== Callithrix jacchus Cysteine and glycine-rich protein 1 isoform 1 (CSRP1) ==

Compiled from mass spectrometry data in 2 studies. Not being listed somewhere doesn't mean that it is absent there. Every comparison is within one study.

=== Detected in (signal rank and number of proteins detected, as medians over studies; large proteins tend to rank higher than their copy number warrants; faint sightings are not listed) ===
• testicular peritubular cells	#450 of 2200 (1 study)
• testis	#600 of 2500 (1 study)

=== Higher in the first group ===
• bleomycin (25 µg/ml, 24 h, analysed after 10 days) vs DMSO vehicle [immortalized marmoset testicular peritubular cells (iMKTPC) in culture]: 3.4× (n=4)